Liver microsomal proteome of male rats after 10 days of morphine versus saline

Male Wistar rats received morphine (10 mg/kg) or saline by intraperitoneal injection daily for 10 days, and liver microsomes, the endoplasmic reticulum-rich membrane fraction, were analysed. Morphine is an opioid receptor agonist that the liver clears mainly by glucuronidation. The study asked how chronic exposure to addictive drugs affects peripheral organs.

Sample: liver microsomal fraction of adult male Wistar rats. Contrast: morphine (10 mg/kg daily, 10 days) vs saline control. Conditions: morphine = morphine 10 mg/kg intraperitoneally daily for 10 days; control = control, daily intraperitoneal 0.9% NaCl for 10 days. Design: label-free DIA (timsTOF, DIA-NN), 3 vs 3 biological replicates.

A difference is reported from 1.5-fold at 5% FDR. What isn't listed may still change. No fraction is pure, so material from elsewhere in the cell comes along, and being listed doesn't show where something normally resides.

Of 5354 proteins tested, 81 were higher and 76 lower in “morphine” than in “control”.

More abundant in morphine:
Cyp2c7: 38-fold, 3/3 agree; H3-3b: 12-fold, 3/3 agree; Adh6: 5.4-fold, 3/3 agree; Tpp2: 4.8-fold, 3/3 agree; Akr1b7: 4.4-fold, 3/3 agree; Cct2: 3.1-fold, 3/3 agree; Cct7: 2.9-fold, 3/3 agree; Cct5: 2.9-fold, 3/3 agree; Cct6a: 2.7-fold, 3/3 agree; Akr1c1: 2.7-fold, 3/3 agree; Sult2a1: 2.6-fold, 3/3 agree; Prg2: 2.6-fold, 3/3 agree; Cct8: 2.6-fold, 3/3 agree; Cct4: 2.5-fold, 3/3 agree; Gsta5: 2.4-fold, 3/3 agree; Gsta3: 2.4-fold, 3/3 agree; Ddhd1: 2.4-fold, 3/3 agree; Tcp1: 2.3-fold, 3/3 agree; Srd5a1: 2.3-fold, 3/3 agree; Arl6ip4: 2.3-fold, 3/3 agree.
Cct3: 2.3-fold, 3/3 agree; Cesl1: 2.3-fold, 3/3 agree; Prps1l3: 2.2-fold, 3/3 agree; Cxxc1: 2.2-fold, 3/3 agree; Pnpla3: 2.2-fold, 3/3 agree; Srsf3: 2.2-fold, 3/3 agree; Abcf2: 2.2-fold, 3/3 agree; Adh1: 2.1-fold, 3/3 agree; Setd3: 2.1-fold, 3/3 agree; Nup62: 2.1-fold, 3/3 agree; Srp68: 2.1-fold, 3/3 agree; Sult2a2: 2.1-fold, 3/3 agree; Rpl22: 2-fold, 3/3 agree; Hspa1a/Hspa1b: 2-fold, 3/3 agree; Pelo: 2-fold, 3/3 agree; Arf4: 2-fold, 3/3 agree; Acp5: 2-fold, 3/3 agree; Wbp11: 1.9-fold, 3/3 agree; Eif2b1: 1.9-fold, 3/3 agree; AABR07028902.1: 1.9-fold, 3/3 agree.
Sult2a6: 1.9-fold, 3/3 agree; Bysl: 1.9-fold, 3/3 agree; Srr: 1.9-fold, 3/3 agree; Qki: 1.9-fold, 3/3 agree; Fam210a: 1.8-fold, 3/3 agree; Riok3: 1.8-fold, 3/3 agree; Xrn1: 1.8-fold, 3/3 agree; Tex54: 1.8-fold, 3/3 agree; Cpsf7: 1.8-fold, 3/3 agree; Ilk: 1.8-fold, 3/3 agree; Sult1c2: 1.8-fold, 3/3 agree; Nfia: 1.8-fold, 3/3 agree; Polr2i: 1.8-fold, 3/3 agree; LOC134486765: 1.8-fold, 3/3 agree; Rnf14: 1.8-fold, 3/3 agree; Marco: 1.8-fold, 3/3 agree; Prpsap1: 1.8-fold, 3/3 agree; Syf2: 1.8-fold, 3/3 agree; Med31: 1.8-fold, 3/3 agree; Cpq: 1.8-fold, 3/3 agree.
Dennd4c: 1.8-fold, 3/3 agree; Dennd4a: 1.8-fold, 3/3 agree; Acsl4: 1.7-fold, 3/3 agree; Hells: 1.7-fold, 3/3 agree; Snu13l1: 1.7-fold, 3/3 agree; Adh5: 1.7-fold, 3/3 agree; Prps2: 1.7-fold, 3/3 agree; Lhpp: 1.7-fold, 3/3 agree; Ctsd: 1.7-fold, 3/3 agree; Srp72: 1.7-fold, 3/3 agree; Nudt21: 1.7-fold, 3/3 agree; Lims2: 1.7-fold, 3/3 agree; Atxn10: 1.6-fold, 3/3 agree; Tut7: 1.6-fold, 3/3 agree; Eno1: 1.6-fold, 3/3 agree; Dnm2: 1.6-fold, 3/3 agree; Map2k3: 1.6-fold, 3/3 agree; Urad: 1.6-fold, 3/3 agree; Lypla2: 1.6-fold, 3/3 agree; Hyi: 1.5-fold, 3/3 agree.
Cog6: 1.5-fold, 3/3 agree.

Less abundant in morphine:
Dhrs7l1: 5.6-fold, 3/3 agree; Zfp771: 4.3-fold, 3/3 agree; Igf2bp3: 4.2-fold, 3/3 agree; Fbn1: 3.2-fold, 3/3 agree; Cyp17a1: 3.2-fold, 3/3 agree; Nop53: 3-fold, 3/3 agree; Mrpl10: 2.9-fold, 3/3 agree; Ube4a: 2.7-fold, 3/3 agree; Znf22: 2.7-fold, 3/3 agree; Znf574: 2.7-fold, 3/3 agree; Rsrc1: 2.7-fold, 3/3 agree; Ybx2: 2.7-fold, 3/3 agree; Dhrs7: 2.6-fold, 3/3 agree; Atxn2: 2.6-fold, 3/3 agree; Thrap3: 2.6-fold, 3/3 agree.
Ndufab1: 2.5-fold, 3/3 agree; Nsfl1c: 2.4-fold, 3/3 agree; Fyttd1: 2.4-fold, 3/3 agree; Rps29: 2.4-fold, 3/3 agree; ENSRNOG00000068055: 2.3-fold, 2/2 agree; Ip6k1: 2.3-fold, 3/3 agree; Safb: 2.3-fold, 3/3 agree; A0ABK0KWY6 (Ig-like domain-containing protein): 2.2-fold, 3/3 agree; Lox: 2.2-fold, 3/3 agree; Chchd10: 2.2-fold, 3/3 agree; Aspscr1: 2.2-fold, 3/3 agree; Lgals1: 2.2-fold, 3/3 agree; Mrpl40: 2.2-fold, 3/3 agree; Xaf1: 2.2-fold, 3/3 agree; Mrpl12: 2.1-fold, 3/3 agree.
Rps27: 2.1-fold, 3/3 agree; Pygm: 2.1-fold, 3/3 agree; Serbp1: 2.1-fold, 3/3 agree; Niban1: 2.1-fold, 3/3 agree; Itga4: 2.1-fold, 3/3 agree; Senp3: 2.1-fold, 3/3 agree; Fus: 2.1-fold, 3/3 agree; Cttn: 2-fold, 3/3 agree; Pla2g2a: 2-fold, 3/3 agree; Hnrnpa1-ps20: 2-fold, 3/3 agree; Mrpl18: 2-fold, 3/3 agree; Nherf1: 1.9-fold, 3/3 agree; Paip1: 1.9-fold, 3/3 agree; Mrps31: 1.9-fold, 3/3 agree; Fmr1: 1.9-fold, 3/3 agree.
Rtp4: 1.9-fold, 3/3 agree; Rdh5: 1.9-fold, 3/3 agree; Vcp: 1.9-fold, 3/3 agree; Rdh16: 1.8-fold, 3/3 agree; Ewsr1: 1.8-fold, 3/3 agree; Prkar2a: 1.8-fold, 3/3 agree; Tubal3: 1.8-fold, 3/3 agree; Gorasp2: 1.8-fold, 3/3 agree; Coq6: 1.8-fold, 3/3 agree; Ndufv3: 1.8-fold, 3/3 agree; Larp1: 1.8-fold, 3/3 agree; Mrpl14: 1.8-fold, 3/3 agree; Pawr: 1.8-fold, 3/3 agree; Thbs1: 1.7-fold, 3/3 agree; Ddx39b: 1.7-fold, 3/3 agree.
Rab30: 1.7-fold, 3/3 agree; Caprin1: 1.7-fold, 3/3 agree; Alyref: 1.7-fold, 3/3 agree; Vti1a: 1.7-fold, 3/3 agree; Pakap: 1.7-fold, 3/3 agree; Actn1: 1.7-fold, 3/3 agree; A1cf: 1.7-fold, 3/3 agree; Lgals9: 1.7-fold, 3/3 agree; Ctsg: 1.7-fold, 3/3 agree; Stim2: 1.6-fold, 3/3 agree; Mbd2: 1.6-fold, 3/3 agree; Akap8: 1.6-fold, 3/3 agree; Ybx1: 1.6-fold, 3/3 agree; Hnrnpk: 1.6-fold, 3/3 agree; Hao2: 1.5-fold, 3/3 agree.
Emd: 1.5-fold, 3/3 agree.

Several drug- and steroid-metabolising enzymes are higher after morphine: Cyp2c7 (the largest increase), alcohol dehydrogenases 6 and 1, aldo-keto reductases Akr1b7 and Akr1c1, sulfotransferase Sult2a1, the alpha-class glutathione S-transferases Gsta3 and Gsta5, and Srd5a1. Most TRiC/CCT chaperonin subunits also rise about two- to threefold. Rats given amphetamine or cocaine show about half of this overall change, so part of it may be a general response to repeated drug treatment.